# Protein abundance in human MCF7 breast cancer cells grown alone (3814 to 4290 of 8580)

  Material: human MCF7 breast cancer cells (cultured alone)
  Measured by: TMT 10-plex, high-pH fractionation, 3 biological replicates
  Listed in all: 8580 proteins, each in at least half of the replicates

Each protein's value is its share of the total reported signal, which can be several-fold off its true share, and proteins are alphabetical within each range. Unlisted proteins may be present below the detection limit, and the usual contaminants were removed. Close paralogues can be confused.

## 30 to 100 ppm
gene_name	accession
ABCG2	Q9UNQ0
ABL1	P00519
ACAD11	Q709F0
ACAD8	Q9UKU7
ACADS	P16219
ACOT8	O14734
ADAM17	P78536
ADGRE5	P48960
ADGRG6	Q86SQ4
ADISSP	Q9GZN8
AFG2B	Q9BVQ7
AGO1	Q9UL18
AGPAT3	Q9NRZ7
AGPAT5	Q9NUQ2
AHDC1	Q5TGY3
ANKIB1	Q9P2G1
ANKRD11	Q6UB99
ANKRD27	Q96NW4
ANXA9	O76027
AP4M1	C9JC87
APOL2	J3KQL8
ARFRP1	Q13795
ARHGAP18	Q8N392
ARHGDIB	P52566
ARHGEF12	Q9NZN5
ARMC9	Q7Z3E5
ARMH3	Q5T2E6
ARPP19	H3BMD8
ASDURF	L0R819
ATAD5	Q96QE3
ATF7IP	Q6VMQ6
ATG2B	Q96BY7
ATG5	Q9H1Y0
ATP2B4	P23634
ATP5IF1	Q9UII2
ATP5MG	O75964
ATP6V1G1	O75348
ATPAF2	Q8N5M1
ATRIP	Q8WXE1
B2M	H0YL18
B3GAT3	O94766
BABAM1	Q9NWV8
BAG1	J3QTA2
BCAS3	Q9H6U6
BCKDHB	P21953
BID	P55957
BLTP2	Q14667
BRD7	Q9NPI1
BSDC1	Q9NW68
BUD13	Q9BRD0
C12orf43	F5H7W8
C16orf62	E7EWW0
C1orf52	Q8N6N3
C8orf33	Q9H7E9
CACTIN	Q8WUQ7
CALD1	Q05682
CARS2	Q9HA77
CBX4	O00257
CC2D1B	Q5T0F9
CCDC186	Q7Z3E2
CCDC43	Q86WV7
CCDC59	Q9P031
CCDC85C	A6NKD9
CCDC90B	Q9GZT6
CCPG1	Q9ULG6
CD151	P48509
CDC20	Q12834
CDC42EP4	Q9H3Q1
CDK16	Q00536
CDK5RAP1	Q96SZ6
CEBPB	P17676
CEP170B	Q9Y4F5
CEP43	O95684
CEP85	Q6P2H3
CEP97	Q8IW35
CFAP298	P57076
CGGBP1	Q9UFW8
CHCHD4	Q8N4Q1
CHEK1	O14757
CHML	P26374
CHMP2A	O43633
CHMP7	Q8WUX9
CIAO3	Q9H6Q4
CIZ1	F5H2X7
CLP1	E9PL17
CLU	P10909
COA3	Q9Y2R0
COA7	Q96BR5
COL18A1	P39060
COMMD9	Q9P000
COQ5	Q5HYK3
COQ8A	Q8NI60
COX15	Q7KZN9
CRTAP	O75718
CSNK1G3	Q9Y6M4
CSTB	P04080
DAD1	P61803
DAXX	Q9UER7
DCAF5	Q96JK2
DCP1A	Q9NPI6
DDX28	Q9NUL7
DERL1	Q9BUN8
DGCR8	Q8WYQ5
DGKZ	Q13574
DHRS2	Q13268
DHX32	Q7L7V1
DLG3	Q92796
DMXL2	Q8TDJ6
DNAJB2	P25686
DNPH1	H0Y8X4
DOCK8	Q8NF50
DOHH	Q9BU89
DSN1	Q9H410
DUS1L	Q6P1R4
DYNLRB1	B1AKR6
E9PCH4	E9PCH4
ECHDC1	Q9NTX5
ECI2	O75521
ECSIT	Q9BQ95
EEIG1	Q5T9C2
ELF1	P32519
ENDOD1	O94919
EP300	Q09472
ERBB3	P21860
ERI1	Q8IV48
ESPL1	Q14674
ETHE1	O95571
EXOC6B	Q9Y2D4
EXOSC5	Q9NQT4
EXOSC6	Q5RKV6
FAHD2A	Q96GK7
FAM111B	Q6SJ93
FAM120C	Q9NX05
FAM234A	Q9H0X4
FARP2	O94887
FBXO21	O94952
FBXO22	Q8NEZ5
FGD4	F8VWL3
FIBP	O43427
FLYWCH2	I3L1Y9
FNBP1L	Q5T0N5
FNDC3B	Q53EP0
FOXP4	Q8IVH2
FOXRED1	Q96CU9
FUCA1	P04066
FXN	Q16595
FZD6	O60353
GALC	P54803
GALK2	Q01415
GALNS	P34059
GALNT4	Q8N4A0
GDAP1	Q8TB36
GDAP2	Q9NXN4
GDE1	Q9NZC3
GFPT2	O94808
GGA2	Q9UJY4
GGPS1	O95749
GLTP	Q9NZD2
GM2A	P17900
GNG5	P63218
GNPTAB	Q3T906
GPAA1	O43292
GPALPP1	Q8IXQ4
GPAT4	Q86UL3
GPRC5C	A8MXZ4
GTF2E1	P29083
GTF2H3	Q13889
GTPBP1	O00178
GUF1	Q8N442
GXYLT1	Q4G148
H2AC21	Q8IUE6
HACL1	Q9UJ83
HAGH	Q16775
HAUS3	Q68CZ6
HDDC2	Q7Z4H3
HDDC3	Q8N4P3
HEATR5A	F5H619
HMG20A	Q9NP66
HMGN2	P05204
HMGN3	A0A087WZE9
HMGN4	O00479
HOOK3	Q86VS8
HPDL	Q96IR7
HS2ST1	Q7LGA3
IAH1	Q2TAA2
IGBP1	P78318
IGF2BP3	O00425
IGSF1	Q8N6C5
IMP4	Q96G21
INO80	Q9ULG1
INPP5A	Q14642
INPP5F	Q9Y2H2
INPP5K	Q9BT40
INTS14	B4DJL6
INTS5	Q6P9B9
IRAK1	P51617
IREB2	P48200
ISCA1	Q9BUE6
ISYNA1	Q9NPH2
ITSN1	Q15811
KANK2	Q63ZY3
KAT2A	Q92830
KAT6A	Q92794
KAT8	Q9H7Z6
KDM1B	Q8NB78
KIAA0319L	Q8IZA0
KIF13A	Q9H1H9
KIF1C	O43896
KIF3A	E9PES4
KMT2C	Q8NEZ4
L3MBTL2	Q969R5
LCOR	Q96JN0
LENG1	Q96BZ8
LIMD1	Q9UGP4
LIPA	P38571
LLGL1	Q15334
LONP2	Q86WA8
LRRC1	Q9BTT6
LSM6	P62312
LXN	Q9BS40
LYPLA2	O95372
MAGED1	Q9Y5V3
MAGI1	Q96QZ7
MAK16	Q9BXY0
MAN2B1	O00754
MAP4K5	Q9Y4K4
MARK3	J3KNR0
MCU	Q8NE86
MEAF6	Q9HAF1
MED4	Q9NPJ6
MED8	Q96G25
MGAT2	Q10469
MGAT5	Q09328
MGMT	P16455
MICAL2	O94851
MICU2	Q8IYU8
MIX23	Q4VC31
MPDZ	F5H1U9
MREG	Q8N565
MRM3	Q9HC36
MROH1	Q8NDA8
MRPL20	Q9BYC9
MRPL21	Q7Z2W9
MRPL57	Q9BQC6
MRPS12	O15235
MRPS17	I3L0E3
MRPS28	Q9Y2Q9
MSTO1	Q9BUK6
MTA3	Q9BTC8
MTERF3	Q96E29
MTMR1	F8WA39
MTO1	Q9Y2Z2
MTX3	Q5HYI7
MUC5B	Q9HC84
MUL1	Q969V5
MYD88	H0Y4G9
NADSYN1	Q6IA69
NBEA	F5GXV7
NCKIPSD	Q9NZQ3
NDUFA12	Q9UI09
NDUFA2	O43678
NDUFA8	P51970
NDUFAF6	Q330K2
NDUFB11	Q9NX14
NDUFS6	O75380
NDUFS7	O75251
NDUFS8	O00217
NEDD1	Q8NHV4
NEK7	Q8TDX7
NEO1	Q92859
NFYC	Q13952
NHSL1	Q5SYE7
NME1	P15531
NME7	Q9Y5B8
NOB1	Q9ULX3
NRDE2	Q9H7Z3
NSD3	Q9BZ95
NTPCR	Q5TDF0
NUDT1	P36639
NUDT2	P50583
NUDT3	O95989
OARD1	Q9Y530
OAS1	P00973
OFD1	O75665
ORC6	Q9Y5N6
OSTF1	Q92882
PARG	Q86W56
PARL	Q9H300
PATZ1	Q9HBE1
PCBD1	P61457
PCID2	Q5JVF3
PCYOX1L	Q8NBM8
PDSS2	Q86YH6
PEX1	O43933
PEX3	P56589
PEX5	B4E0T2
PFKFB2	O60825
PHC2	Q8IXK0
PHF10	Q8WUB8
PHF8	Q9UPP1
PHKB	Q93100
PHLDB2	Q86SQ0
PI4KB	Q9UBF8
PIGG	Q5H8A4
PIK3C2B	O00750
PIN1	Q13526
PINX1	Q96BK5
PKP2	Q99959
PLCG2	P16885
PLEKHA6	Q5VTI5
PLPBP	O94903
PNKD	Q8N490
PNPLA8	Q9NP80
POFUT2	Q9Y2G5
POLA2	Q14181
POLG2	Q9UHN1
POLR2D	O15514
PON2	Q15165
PPP2R1B	P30154
PPP6R1	Q9UPN7
PQBP1	O60828
PRKD2	Q9BZL6
PRPF39	Q86UA1
PRPSAP1	Q14558
PRR11	Q96HE9
PTRHD1	Q6GMV3
PTTG1IP	P53801
PUDP	Q08623
PUM2	Q8TB72
PYCR3	Q53H96
QKI	Q96PU8
QPRT	Q15274
QSER1	Q2KHR3
RAB23	Q9ULC3
RAB31	Q13636
RAD54B	Q9Y620
RB1CC1	Q8TDY2
RBIS	Q8N0T1
RBM15B	Q8NDT2
RBM33	Q96EV2
RBM42	Q9BTD8
RDH13	Q8NBN7
REL	Q04864
RFTN1	Q14699
RFX1	P22670
RHBDF1	Q96CC6
RHOB	P62745
RHOC	P08134
RIDA	P52758
RIMOC1	A6NDU8
RINT1	Q6NUQ1
RIOK3	O14730
RNASEH2A	O75792
RNF13	O43567
RNF14	Q9UBS8
RPTOR	Q8N122
RPUSD2	Q8IZ73
RRP36	Q96EU6
S100A6	P06703
SAMD4B	Q5PRF9
SAP130	Q9H0E3
SAP30	O75446
SBF1	O95248
SCAMP4	Q969E2
SDC4	P31431
SELENOS	Q9BQE4
SERF2	P84101
SERINC3	Q13530
SGF29	Q96ES7
SH3BP4	Q9P0V3
SHPK	Q9UHJ6
SLAIN2	Q9P270
SLC12A7	Q9Y666
SLC12A9	Q9BXP2
SLC15A4	Q8N697
SLC25A29	Q8N8R3
SLC30A1	Q9Y6M5
SLC6A14	Q9UN76
SLC9A1	P19634
SLX9	Q9NSI2
SMAP2	Q8WU79
SMG6	Q86US8
SMG7	Q92540
SMURF2	Q9HAU4
SNAPC4	Q5SXM2
SNRNP27	Q8WVK2
SNRPG	P62308
SNX12	A0A087X0R6
SNX14	Q9Y5W7
SNX15	Q9NRS6
SNX17	Q15036
SOAT1	P35610
SPAST	Q9UBP0
SPC25	Q9HBM1
SPDL1	Q96EA4
SRC	P12931
SRP19	P09132
ST3GAL1	Q11201
STAT2	P52630
STAT6	P42226
STBD1	O95210
STMP1	E0CX11
STX17	P56962
STX18	Q9P2W9
SUDS3	Q9H7L9
SULT1A3	P0DMM9
SUN2	Q9UH99
SUZ12	Q15022
SYT1	P21579
TACC2	E9PBC6
TADA3	O75528
TAF7	Q15545
TARBP2	Q15633
TBC1D2	Q9BYX2
TBC1D2B	Q9UPU7
TBC1D30	Q9Y2I9
TBC1D9	Q6ZT07
TCF20	Q9UGU0
TERF2	Q15554
TET2	E7EQS8
TIA1	P31483
TIMM10	P62072
TMED8	Q6PL24
TMEM126A	Q9H061
TMEM201	Q5SNT2
TMEM209	Q96SK2
TMEM30A	Q9NV96
TONSL	Q96HA7
TOP3A	Q13472
TRAF4	Q9BUZ4
TRAPPC4	Q9Y296
TRAPPC5	Q8IUR0
TRIR	Q9BQ61
TRMT1	Q9NXH9
TRMU	O75648
TRPM4	Q8TD43
TSEN2	Q8NCE0
TTC14	Q96N46
TUSC3	Q13454
UBE2C	O00762
UBE2E1	P51965
UBE2T	Q9NPD8
UBR7	Q8N806
UBXN6	Q9BZV1
UFC1	Q9Y3C8
UHRF2	Q96PU4
UNC13B	A0A087WV83
UQCC2	Q9BRT2
UQCR10	Q9UDW1
URI1	O94763
USP3	Q9Y6I4
VEZF1	Q14119
VEZT	Q9HBM0
VMA12	Q8N511
VPS13D	Q5THJ4
VPS26B	Q4G0F5
VRK2	Q86Y07
WAC	Q9BTA9
WDR47	O94967
WDR6	A0A087X295
WDR70	Q9NW82
XIAP	P98170
YRDC	Q86U90
ZC3H3	Q8IXZ2
ZC3HC1	Q86WB0
ZDHHC13	Q8IUH4
ZDHHC17	Q8IUH5
ZFP62	Q8NB50
ZHX1	Q9UKY1
ZKSCAN1	P17029
ZMYM4	Q5VZL5
ZNF24	P17028
ZNF292	O60281
ZNF316	A6NFI3
ZNF800	Q2TB10
ZNF813	Q6ZN06
ZNF830	Q96NB3